## pslD – PslD in Pseudomonas aeruginosa [Q9I1N5]

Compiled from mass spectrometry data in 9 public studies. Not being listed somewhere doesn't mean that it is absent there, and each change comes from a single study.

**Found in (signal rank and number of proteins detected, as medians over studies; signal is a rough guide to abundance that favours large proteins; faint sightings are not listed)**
cultured cells — no. 970 of 3100 (8 studies, middle half 660 to 1100)
cultured cells (Pseudomonas aeruginosa with Pseudomonas phage phiKZ) — no. 1300 of 3300 (1 study)
intracellular in epithelial cells (Pseudomonas aeruginosa with Homo sapiens) — no. 1800 of 4200 (1 study)
cultured cells (Pseudomonas aeruginosa with Pseudomonas phage WCHPA-P1) — no. 1900 of 3400 (1 study)

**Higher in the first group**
carbenicillin (4 h) vs untreated 4 h control — Pseudomonas aeruginosa clinical isolate LESB58 grown in cation-adjusted Mueller-Hinton broth — 1.9x (n=4)